**Dual specificity mitogen-activated protein kinase kinase 5 (Map2k5), Mus musculus [Q9WVS7]**

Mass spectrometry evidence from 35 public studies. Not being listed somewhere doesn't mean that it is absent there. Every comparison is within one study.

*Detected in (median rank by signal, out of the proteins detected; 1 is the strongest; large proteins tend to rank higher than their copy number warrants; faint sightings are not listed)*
* reticulocytes	no. 780 of 2500 (1 study)
* thoracic aorta	no. 3100 of 7900 (1 study)
* spinal cord stem cell cultures	no. 4100 of 7700 (1 study)
* mast cells	no. 3900 of 6600 (1 study)
* splenic red pulp macrophages	no. 3900 of 6400 (1 study)
* kidney	no. 4600 of 8700 (2 studies, 4500 to 4700)
* hippocampus	no. 4100 of 6800 (3 studies, 3600 to 4800)
* round spermatids	no. 4300 of 7000 (1 study)
* lung	no. 5100 of 9700 (1 study)
* striatum	no. 4500 of 7700 (2 studies, 3700 to 5300)
* B16-F10 cells	no. 4400 of 7400 (1 study)
* brain	no. 5200 of 9900 (1 study)
* cortex	no. 4300 of 6700 (1 study)
* glomeruli	no. 5300 of 9700 (1 study)
* cerebral cortex	no. 4900 of 7900 (2 studies, 3800 to 6000)
* kidney glomerulus	no. 5200 of 8800 (1 study)
* liver	no. 5200 of 8600 (5 studies, 3500 to 5700)
* cultured microglia	no. 4800 of 7000 (1 study)
* colon epithelial cells	no. 5100 of 7700 (1 study)
* retina	no. 5100 of 7300 (1 study)
* MIN6 cells	no. 5500 of 8300 (1 study)
* testis	no. 5500 of 8400 (1 study)
* blood progenitor cells	no. 5500 of 8300 (1 study)
* IMG microglial cells	no. 5700 of 8100 (1 study)
* primary neurons	no. 6100 of 9200 (1 study)

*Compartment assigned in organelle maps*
* cytoplasm	liver

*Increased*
* GCN2iB vs DMSO, in normal arginine medium, in mouse MBEC4 brain microvascular endothelial cells: 1.6x (n=3)
* GCN2iB vs DMSO, in low arginine medium, in mouse MBEC4 brain microvascular endothelial cells: 1.7x (n=3)

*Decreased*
* activated vs naive, in primary B cells from mouse lymph nodes: 1.8x (n=3)
* LPS and IL-4 (24 h) vs naive, in CD19+ B cells sorted from lymph nodes of adult C57BL/6 mice: 1.6x (n=3)
* anti-CD40 (40 h) vs naive, in B cells purified from lymph nodes of adult C57BL/6 mice: 2.2x (n=3)
* anti-IgM (40 h) vs naive, in B cells purified from lymph nodes of adult C57BL/6 mice: 2.8x (n=3)
* anti-IgM + anti-CD40 (40 h) vs naive, in B cells purified from lymph nodes of adult C57BL/6 mice: 2.9x (n=3)
* anti-IgM + IL-4 (40 h) vs naive, in B cells purified from lymph nodes of adult C57BL/6 mice: 2.2x (n=3)
* wild-type C. rodentium-attached cells (6 dpi) vs uninfected, in EpCAM+ colonic epithelial cells sorted from distal colon of C57BL/6 mice: 1.8x (n=3)
* CRM12 C. rodentium-attached cells (6 dpi) vs uninfected, in EpCAM+ colonic epithelial cells sorted from distal colon of C57BL/6 mice: 1.9x (n=3)
* Slc6a6 (TauT) knockout vs wild type, in Lin-negative leukemia stem cells sorted from spleens of leukemic mice: 1.5x (n=5)
* IgE and IL-33 vs untreated, in cultured primary mouse mast cells: 1.6x (n=4)
* IL-4 and IL-33 vs untreated, in cultured primary mouse mast cells: quantified only in untreated (n=4)
* low arginine vs normal arginine medium, both with DMSO, in mouse MBEC4 brain microvascular endothelial cells: 1.6x (n=3)
* round spermatids vs late diplotene spermatocytes, in sorted male germ cells from mouse testis: 1.5x (n=3)

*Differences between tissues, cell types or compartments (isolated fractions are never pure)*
* exosomes vs parental cell lysate, in Mus musculus T-cell blasts: quantified only in CD4 exosomes (n=3)